# Homo sapiens HCG2044781 (TMEM189-UBE2V1 readthrough) (TMEM189-UBE2V1)

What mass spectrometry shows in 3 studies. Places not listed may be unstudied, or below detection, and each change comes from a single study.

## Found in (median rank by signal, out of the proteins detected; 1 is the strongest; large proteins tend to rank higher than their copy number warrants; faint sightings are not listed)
* NALM-6 cells [#1600 of 8100 (1 study)]
* cervical squamous cell carcinoma cells [#2900 of 6300 (1 study)]
* OKF6/TERT1 cells [#2400 of 4100 (1 study)]